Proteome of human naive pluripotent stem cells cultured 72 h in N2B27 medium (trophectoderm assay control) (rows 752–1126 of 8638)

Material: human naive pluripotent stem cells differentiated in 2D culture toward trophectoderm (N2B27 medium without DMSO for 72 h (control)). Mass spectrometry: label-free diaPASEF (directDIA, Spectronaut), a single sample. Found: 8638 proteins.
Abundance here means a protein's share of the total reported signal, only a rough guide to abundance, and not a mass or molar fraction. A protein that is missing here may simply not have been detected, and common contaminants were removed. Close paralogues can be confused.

symbol,protein,abundance (%)
ISYNA1,Inositol-3-phosphate synthase 1,0.023
NMT1,Glycylpeptide N-tetradecanoyltransferase 1,0.023
DDX47,Probable ATP-dependent RNA helicase DDX47,0.023
IQGAP1,Ras GTPase-activating-like protein IQGAP1,0.023
EIF3L,Eukaryotic translation initiation factor 3 subunit L,0.023
FEM1B,Protein fem-1 homolog B,0.023
STAU1,Double-stranded RNA-binding protein Staufen homolog 1,0.023
ACIN1,Apoptotic chromatin condensation inducer in the nucleus,0.023
DYNLL1,"Dynein light chain 1, cytoplasmic",0.023
IGF2BP2,Insulin-like growth factor 2 mRNA-binding protein 2,0.023
BASP1,Brain acid soluble protein 1,0.023
ZYX,Zyxin,0.023
ATP1B3,Sodium/potassium-transporting ATPase subunit beta-3,0.023
CORO1B,Coronin-1B,0.023
DEK,Protein DEK,0.023
ATP2A2,Sarcoplasmic/endoplasmic reticulum calcium ATPase 2,0.023
SLC25A11,Mitochondrial 2-oxoglutarate/malate carrier protein,0.022
COTL1,Coactosin-like protein,0.022
G6PD,Glucose-6-phosphate 1-dehydrogenase,0.022
PGM2,Phosphopentomutase,0.022
SEPTIN9,Septin-9,0.022
H1-10,Histone H1.10,0.022
CSTB,Cystatin-B,0.022
NANS,N-acetylneuraminate-9-phosphate synthase,0.022
TIA1,Cytotoxic granule associated RNA binding protein TIA1,0.022
TMA7,Translation machinery-associated protein 7,0.022
ACOT7,Cytosolic acyl coenzyme A thioester hydrolase,0.022
CRKL,Crk-like protein,0.022
ABCF1,ATP-binding cassette sub-family F member 1,0.022
ARPC1B,Actin-related protein 2/3 complex subunit 1B,0.022
SNX2,Sorting nexin-2,0.022
EEF1B2,Elongation factor 1-beta,0.022
EMG1,Ribosomal RNA small subunit methyltransferase NEP1,0.022
ATP5MF,"ATP synthase F(0) complex subunit f, mitochondrial",0.022
QARS1,Glutamine--tRNA ligase,0.022
CIAPIN1,Anamorsin,0.022
DDB1,DNA damage-binding protein 1,0.022
MYADM,Myeloid-associated differentiation marker,0.022
FDFT1,Squalene synthase,0.022
LYPLA1,Acyl-protein thioesterase 1,0.022
WDR43,WD repeat-containing protein 43,0.022
CHD6,Chromodomain-helicase-DNA-binding protein 6,0.022
EIF3I,Eukaryotic translation initiation factor 3 subunit I,0.022
LUZP1,Leucine zipper protein 1,0.022
TCOF1,Treacle protein,0.022
EIF5,Eukaryotic translation initiation factor 5,0.022
PSMD14,26S proteasome non-ATPase regulatory subunit 14,0.022
RAB5C,Ras-related protein Rab-5C,0.022
GPS1,COP9 signalosome complex subunit 1,0.022
TFRC,Transferrin receptor protein 1,0.021
ALDH9A1,4-trimethylaminobutyraldehyde dehydrogenase,0.021
DDX19A,ATP-dependent RNA helicase DDX19A,0.021
GNPNAT1,Glucosamine 6-phosphate N-acetyltransferase,0.021
LMAN1,Protein ERGIC-53,0.021
CSNK2A3,Casein kinase II subunit alpha 3,0.021
SNRPC,U1 small nuclear ribonucleoprotein C,0.021
PYGL,"Glycogen phosphorylase, liver form",0.021
SEC61B,Protein transport protein Sec61 subunit beta,0.021
LTA4H,Leukotriene A-4 hydrolase,0.021
PFDN2,Prefoldin subunit 2,0.021
KPNA4,Importin subunit alpha-3,0.021
UQCRC1,"Cytochrome b-c1 complex subunit 1, mitochondrial",0.021
SAR1A,Small COPII coat GTPase SAR1A,0.021
BOLA2,BolA-like protein 2,0.021
UQCRFS1,"Cytochrome b-c1 complex subunit Rieske, mitochondrial",0.021
CASP3,Caspase-3,0.021
UGDH,UDP-glucose 6-dehydrogenase,0.021
FERMT2,Fermitin family homolog 2,0.021
ARPC2,Actin-related protein 2/3 complex subunit 2,0.021
FH,"Fumarate hydratase, mitochondrial",0.021
CORO1C,Coronin-1C,0.021
RRAS2,Ras-related protein R-Ras2,0.021
ACTR1A,Alpha-centractin,0.021
STRBP,Spermatid perinuclear RNA-binding protein,0.021
ATP2A3,Sarcoplasmic/endoplasmic reticulum calcium ATPase 3,0.021
DRG1,Developmentally-regulated GTP-binding protein 1,0.021
ACTR3B,Actin-related protein 3B,0.021
CDV3,Protein CDV3 homolog,0.021
FXR2,RNA-binding protein FXR2,0.021
RPA1,Replication protein A 70 kDa DNA-binding subunit,0.021
NSDHL,"Sterol-4-alpha-carboxylate 3-dehydrogenase, decarboxylating",0.021
OXSR1,Serine/threonine-protein kinase OSR1,0.021
SRRT,Serrate RNA effector molecule homolog,0.021
NAA50,N-alpha-acetyltransferase 50,0.021
RRBP1,Ribosome-binding protein 1,0.021
NAMPT,Nicotinamide phosphoribosyltransferase,0.02
QPRT,Nicotinate-nucleotide pyrophosphorylase [carboxylating],0.02
ATXN2L,Ataxin-2-like protein,0.02
GNAI1,Guanine nucleotide-binding protein G(i) subunit alpha-1,0.02
DNM2,Dynamin-2,0.02
GSPT1,Eukaryotic peptide chain release factor GTP-binding subunit ERF3A,0.02
TJP2,Tight junction protein 2,0.02
BTF3,Transcription factor BTF3,0.02
SAMHD1,Deoxynucleoside triphosphate triphosphohydrolase SAMHD1,0.02
SF3A1,Splicing factor 3A subunit 1,0.02
RHOA,Transforming protein RhoA,0.02
DNAJA2,DnaJ homolog subfamily A member 2,0.02
MYBBP1A,Myb-binding protein 1A,0.02
CHCHD3,MICOS complex subunit MIC19,0.02
LUC7L,Putative RNA-binding protein Luc7-like 1,0.02
AKR1B1,Aldo-keto reductase family 1 member B1,0.02
ABRACL,Costars family protein ABRACL,0.02
NUP155,Nuclear pore complex protein Nup155,0.02
SEC23A,Protein transport protein Sec23A,0.02
CCAR2,Cell cycle and apoptosis regulator protein 2,0.02
SMU1,WD40 repeat-containing protein SMU1,0.02
HSP90AB4P,Putative heat shock protein HSP 90-beta 4,0.02
CALD1,Caldesmon,0.02
GTF2I,General transcription factor II-I,0.02
WDR77,Methylosome protein WDR77,0.02
AIMP1,Aminoacyl tRNA synthase complex-interacting multifunctional protein 1,0.02
CEBPZ,CCAAT/enhancer-binding protein zeta,0.02
SEPHS1,"Selenide, water dikinase 1",0.02
SRRM1,Serine/arginine repetitive matrix protein 1,0.02
EIF5B,Eukaryotic translation initiation factor 5B,0.02
TXNDC5,Thioredoxin domain-containing protein 5,0.02
EPCAM,Epithelial cell adhesion molecule,0.02
UFM1,Ubiquitin-fold modifier 1,0.02
WDR5,WD repeat-containing protein 5,0.02
CBR3,Carbonyl reductase [NADPH] 3,0.02
TPD52L2,Tumor protein D54,0.02
SLC7A5,Large neutral amino acids transporter small subunit 1,0.02
PDCD6IP,Programmed cell death 6-interacting protein,0.019
ATP6V1E1,V-type proton ATPase subunit E 1,0.019
SEC61A2,Protein transport protein Sec61 subunit alpha isoform 2,0.019
ARF6,ADP-ribosylation factor 6,0.019
ATP5ME,"ATP synthase F(0) complex subunit e, mitochondrial",0.019
LMAN2,Vesicular integral-membrane protein VIP36,0.019
HSD17B4,Peroxisomal multifunctional enzyme type 2,0.019
GNAI2,Guanine nucleotide-binding protein G(i) subunit alpha-2,0.019
RBX1,E3 ubiquitin-protein ligase RBX1,0.019
DNAJC7,DnaJ homolog subfamily C member 7,0.019
ARL2,ADP-ribosylation factor-like protein 2,0.019
LAMA1,Laminin subunit alpha-1,0.019
ANP32A,Acidic leucine-rich nuclear phosphoprotein 32 family member A,0.019
THRAP3,Thyroid hormone receptor-associated protein 3,0.019
MOGS,Mannosyl-oligosaccharide glucosidase,0.019
PLBD1,Phospholipase B-like 1,0.019
HDLBP,Vigilin,0.019
HNRNPLL,Heterogeneous nuclear ribonucleoprotein L-like,0.019
ANXA11,Annexin A11,0.019
IFITM1,Interferon-induced transmembrane protein 1,0.019
IPO9,Importin-9,0.019
HSPA4L,Heat shock 70 kDa protein 4L,0.019
MTREX,Exosome RNA helicase MTR4,0.019
RPL37,Large ribosomal subunit protein eL37,0.019
GNPDA1,Glucosamine-6-phosphate deaminase 1,0.019
LBR,Delta(14)-sterol reductase LBR,0.019
DOCK9,Dedicator of cytokinesis protein 9,0.019
UGGT1,UDP-glucose:glycoprotein glucosyltransferase 1,0.019
SYNE1,Nesprin-1,0.019
VAPA,Vesicle-associated membrane protein-associated protein A,0.019
MAN2A1,Alpha-mannosidase 2,0.019
ATP5PB,"ATP synthase peripheral stalk subunit b, mitochondrial",0.019
KIF1C,Kinesin-like protein KIF1C,0.019
UFD1,Ubiquitin recognition factor in ER-associated degradation protein 1,0.019
PHF5A,PHD finger-like domain-containing protein 5A,0.018
AIMP2,Aminoacyl tRNA synthase complex-interacting multifunctional protein 2,0.018
DPYSL2,Dihydropyrimidinase-related protein 2,0.018
MT1H,Metallothionein-1H,0.018
STT3A,Dolichyl-diphosphooligosaccharide--protein glycosyltransferase subunit STT3A,0.018
DKC1,H/ACA ribonucleoprotein complex subunit DKC1,0.018
PSIP1,PC4 and SFRS1-interacting protein,0.018
NUDT10,Diphosphoinositol polyphosphate phosphohydrolase 3-alpha,0.018
ECPAS,Proteasome adapter and scaffold protein ECM29,0.018
TBCD,Tubulin-specific chaperone D,0.018
TPD52,Tumor protein D52,0.018
MDN1,Midasin,0.018
HAT1,Histone acetyltransferase type B catalytic subunit,0.018
UBE2M,NEDD8-conjugating enzyme Ubc12,0.018
EEF1E1,Eukaryotic translation elongation factor 1 epsilon-1,0.018
MAD2L1,Mitotic spindle assembly checkpoint protein MAD2A,0.018
NUDT4B,Diphosphoinositol polyphosphate phosphohydrolase NUDT4B,0.018
NUDT5,ADP-sugar pyrophosphatase,0.018
PGP,Glycerol-3-phosphate phosphatase,0.018
HDAC2,Histone deacetylase 2,0.018
TAGLN3,Transgelin-3,0.018
GCN1,Stalled ribosome sensor GCN1,0.018
MCTS1,Malignant T-cell-amplified sequence 1,0.018
XPO5,Exportin-5,0.018
KIF5C,Kinesin heavy chain isoform 5C,0.018
PTBP3,Polypyrimidine tract-binding protein 3,0.018
TUBB3,Tubulin beta-3 chain,0.018
LAP3,Cytosol aminopeptidase,0.018
PRMT5,Protein arginine N-methyltransferase 5,0.018
SUCLA2,"Succinate--CoA ligase [ADP-forming] subunit beta, mitochondrial",0.018
STRAP,Serine-threonine kinase receptor-associated protein,0.018
H1-2,Histone H1.2,0.018
PPAT,Amidophosphoribosyltransferase,0.018
NAT10,RNA cytidine acetyltransferase,0.018
TIMM44,Mitochondrial import inner membrane translocase subunit TIM44,0.018
SEC31A,Protein transport protein Sec31A,0.017
CKAP5,Cytoskeleton-associated protein 5,0.017
SON,Protein SON,0.017
APTX,Aprataxin,0.017
EIF3H,Eukaryotic translation initiation factor 3 subunit H,0.017
ZC3H11A,Zinc finger CCCH domain-containing protein 11A,0.017
PITPNB,Phosphatidylinositol transfer protein beta isoform,0.017
PNN,Pinin,0.017
PYCR1,"Pyrroline-5-carboxylate reductase 1, mitochondrial",0.017
COPG1,Coatomer subunit gamma-1,0.017
LSM12,Protein LSM12,0.017
TOP2B,DNA topoisomerase 2-beta,0.017
NIPSNAP1,Protein NipSnap homolog 1,0.017
PPP1CA,Serine/threonine-protein phosphatase PP1-alpha catalytic subunit,0.017
PYM1,Partner of Y14 and mago,0.017
SRP72,Signal recognition particle subunit SRP72,0.017
AIFM1,"Apoptosis-inducing factor 1, mitochondrial",0.017
VPS4B,Vacuolar protein sorting-associated protein 4B,0.017
DYNLRB1,Dynein light chain roadblock-type 1,0.017
ABCF2,ATP-binding cassette sub-family F member 2,0.017
CARHSP1,Calcium-regulated heat-stable protein 1,0.017
C1QBP,"Complement component 1 Q subcomponent-binding protein, mitochondrial",0.017
ALDH18A1,Delta-1-pyrroline-5-carboxylate synthase,0.017
PAK2,Serine/threonine-protein kinase PAK 2,0.017
MAVS,Mitochondrial antiviral-signaling protein,0.017
CKMT1A,"Creatine kinase U-type, mitochondrial",0.017
SMARCC1,SWI/SNF complex subunit SMARCC1,0.017
UQCRC2,"Cytochrome b-c1 complex subunit 2, mitochondrial",0.017
SLC25A29,Mitochondrial basic amino acids transporter,0.017
EXOSC4,Exosome complex component RRP41,0.017
GTPBP4,GTP-binding protein 4,0.017
MARS1,"Methionine--tRNA ligase, cytoplasmic",0.017
LUC7L3,Luc7-like protein 3,0.017
BTF3L4,Transcription factor BTF3 homolog 4,0.017
AKR1A1,Aldo-keto reductase family 1 member A1,0.017
HSD17B10,3-hydroxyacyl-CoA dehydrogenase type-2,0.017
SNX5,Sorting nexin-5,0.017
TIPRL,TIP41-like protein,0.017
ASS1,Argininosuccinate synthase,0.017
PCNP,PEST proteolytic signal-containing nuclear protein,0.017
TCERG1,Transcription elongation regulator 1,0.017
RPL36AL,Ribosomal protein eL42-like,0.017
ADSL,Adenylosuccinate lyase,0.017
ALDH2,"Aldehyde dehydrogenase, mitochondrial",0.017
RBM25,RNA-binding protein 25,0.017
CPNE1,Copine-1,0.017
LSM6,U6 snRNA-associated Sm-like protein LSm6,0.017
GAR1,H/ACA ribonucleoprotein complex subunit 1,0.017
TFG,Protein TFG,0.017
RPA2,Replication protein A 32 kDa subunit,0.017
LARP1,La-related protein 1,0.017
KPNA3,Importin subunit alpha-4,0.017
XRN2,5'-3' exoribonuclease 2,0.016
DSP,Desmoplakin,0.016
CIT,Citron Rho-interacting kinase,0.016
SEPTIN7,Septin-7,0.016
PRRC2C,Protein PRRC2C,0.016
SUMO1,Small ubiquitin-related modifier 1,0.016
CDH1,Cadherin-1,0.016
GNB1,Guanine nucleotide-binding protein G(I)/G(S)/G(T) subunit beta-1,0.016
USO1,General vesicular transport factor p115,0.016
RRM2,Ribonucleoside-diphosphate reductase subunit M2,0.016
FLNC,Filamin-C,0.016
ALPL,"Alkaline phosphatase, tissue-nonspecific isozyme",0.016
RRS1,Ribosome biogenesis regulatory protein homolog,0.016
MKI67,Proliferation marker protein Ki-67,0.016
COPG2,Coatomer subunit gamma-2,0.016
TTLL12,Tubulin--tyrosine ligase-like protein 12,0.016
WDR82,WD repeat-containing protein 82,0.016
GDF3,Growth/differentiation factor 3,0.016
CHD4,Chromodomain-helicase-DNA-binding protein 4,0.016
TLN1,Talin-1,0.016
TM9SF2,Transmembrane 9 superfamily member 2,0.016
LEFTY1,Left-right determination factor 1,0.016
PICALM,Phosphatidylinositol-binding clathrin assembly protein,0.016
GRB2,Growth factor receptor-bound protein 2,0.016
DYNC1I2,Cytoplasmic dynein 1 intermediate chain 2,0.016
HSP90AB2P,Putative heat shock protein HSP 90-beta 2,0.016
TRIM71,E3 ubiquitin-protein ligase TRIM71,0.016
HDGFL2,Hepatoma-derived growth factor-related protein 2,0.016
ESD,S-formylglutathione hydrolase,0.016
DDX50,ATP-dependent RNA helicase DDX50,0.016
TECR,Very-long-chain enoyl-CoA reductase,0.016
ITGB1,Integrin beta-1,0.016
SEC22B,Vesicle-trafficking protein SEC22b,0.016
NIT2,Omega-amidase NIT2,0.016
FARSA,Phenylalanine--tRNA ligase alpha subunit,0.016
DNAJC8,DnaJ homolog subfamily C member 8,0.016
UPF1,Regulator of nonsense transcripts 1,0.016
RBM3,RNA-binding protein 3,0.016
THY1,Thy-1 membrane glycoprotein,0.016
OSTC,Oligosaccharyltransferase complex subunit OSTC,0.016
PAK1,Serine/threonine-protein kinase PAK 1,0.016
DUT,"Deoxyuridine 5'-triphosphate nucleotidohydrolase, mitochondrial",0.016
EBNA1BP2,Probable rRNA-processing protein EBP2,0.016
RRP12,RRP12-like protein,0.016
PES1,Pescadillo homolog,0.016
ECHS1,"Enoyl-CoA hydratase, mitochondrial",0.016
SEC13,Protein SEC13 homolog,0.016
BUB1,Mitotic checkpoint serine/threonine-protein kinase BUB1,0.016
RPLP2,Large ribosomal subunit protein P2,0.016
GMFB,Glia maturation factor beta,0.016
MSMO1,Methylsterol monooxygenase 1,0.016
HSPA14,Heat shock 70 kDa protein 14,0.016
CDC5L,Cell division cycle 5-like protein,0.016
HCFC1,Host cell factor 1,0.016
PLAA,Phospholipase A-2-activating protein,0.016
TBL3,Transducin beta-like protein 3,0.016
TAGLN,Transgelin,0.016
RAD23B,UV excision repair protein RAD23 homolog B,0.016
CPNE3,Copine-3,0.015
TXNDC17,Thioredoxin domain-containing protein 17,0.015
BLM,RecQ-like DNA helicase BLM,0.015
RALB,Ras-related protein Ral-B,0.015
PDCD10,Programmed cell death protein 10,0.015
BYSL,Bystin,0.015
UBAP2,Ubiquitin-associated protein 2,0.015
PRPS1,Ribose-phosphate pyrophosphokinase 1,0.015
CELF1,CUGBP Elav-like family member 1,0.015
HM13,Signal peptide peptidase,0.015
NVL,Nuclear valosin-containing protein-like,0.015
TNKS1BP1,182 kDa tankyrase-1-binding protein,0.015
GNL3,Guanine nucleotide-binding protein-like 3,0.015
CTBP2,C-terminal-binding protein 2,0.015
DSG2,Desmoglein-2,0.015
PGM3,Phosphoacetylglucosamine mutase,0.015
LONP1,"Lon protease homolog, mitochondrial",0.015
TSN,Translin,0.015
CYB5R3,NADH-cytochrome b5 reductase 3,0.015
ADAR,Double-stranded RNA-specific adenosine deaminase,0.015
ERP44,Endoplasmic reticulum resident protein 44,0.015
ACOT13,Acyl-coenzyme A thioesterase 13,0.015
AP1M1,AP-1 complex subunit mu-1,0.015
PSMD13,26S proteasome non-ATPase regulatory subunit 13,0.015
STT3B,Dolichyl-diphosphooligosaccharide--protein glycosyltransferase subunit STT3B,0.015
RANBP2,E3 SUMO-protein ligase RanBP2,0.015
MOB1B/MOB1A,MOB kinase activator 1B,0.015
PPID,Peptidyl-prolyl cis-trans isomerase D,0.015
AP1G1,AP-1 complex subunit gamma-1,0.015
SHPK,Sedoheptulokinase,0.015
YTHDF1,YTH domain-containing family protein 1,0.015
SAE1,SUMO-activating enzyme subunit 1,0.015
ACAA2,"3-ketoacyl-CoA thiolase, mitochondrial",0.015
GNAI3,Guanine nucleotide-binding protein G(i) subunit alpha-3,0.015
PDAP1,28 kDa heat- and acid-stable phosphoprotein,0.015
TIMM50,Mitochondrial import inner membrane translocase subunit TIM50,0.015
USP10,Ubiquitin carboxyl-terminal hydrolase 10,0.015
BTAF1,TATA-binding protein-associated factor 172,0.015
CWC25,Pre-mRNA-splicing factor CWC25 homolog,0.015
RFC5,Replication factor C subunit 5,0.015
CLUH,Clustered mitochondria protein homolog,0.015
RFC2,Replication factor C subunit 2,0.015
WDR62,WD repeat-containing protein 62,0.015
PRPF40A,Pre-mRNA-processing factor 40 homolog A,0.015
ZC3HAV1,Zinc finger CCCH-type antiviral protein 1,0.015
NPC2,NPC intracellular cholesterol transporter 2,0.015
HSD17B12,Very-long-chain 3-oxoacyl-CoA reductase,0.015
NUP205,Nuclear pore complex protein Nup205,0.015
PSMD9,26S proteasome non-ATPase regulatory subunit 9,0.015
SBDS,Ribosome maturation protein SBDS,0.015
UBE2K,Ubiquitin-conjugating enzyme E2 K,0.015
YBX3,Y-box-binding protein 3,0.015
ARHGEF2,Rho guanine nucleotide exchange factor 2,0.015
PDZD11,PDZ domain-containing protein 11,0.015
RRP9,U3 small nucleolar RNA-interacting protein 2,0.015
LYAR,Cell growth-regulating nucleolar protein,0.015
TOMM70,Mitochondrial import receptor subunit TOM70,0.015
PPIH,Peptidyl-prolyl cis-trans isomerase H,0.015
USP7,Ubiquitin carboxyl-terminal hydrolase 7,0.015
UBTF,Nucleolar transcription factor 1,0.015
GNG5,Guanine nucleotide-binding protein G(I)/G(S)/G(O) subunit gamma-5,0.015
GHITM,Growth hormone-inducible transmembrane protein,0.015
ECI1,"Enoyl-CoA delta isomerase 1, mitochondrial",0.015
KIF2A,Kinesin-like protein KIF2A,0.015
PSMA5,Proteasome subunit alpha type-5,0.014
CA2,Carbonic anhydrase 2,0.014
NSMAF,Protein FAN,0.014
HNRNPUL1,Heterogeneous nuclear ribonucleoprotein U-like protein 1,0.014
NLRP8,"NACHT, LRR and PYD domains-containing protein 8",0.014
TRIP10,Cdc42-interacting protein 4,0.014
HUWE1,E3 ubiquitin-protein ligase HUWE1,0.014
PPIL1,Peptidyl-prolyl cis-trans isomerase-like 1,0.014
DDX46,Probable ATP-dependent RNA helicase DDX46,0.014
LRPAP1,Alpha-2-macroglobulin receptor-associated protein,0.014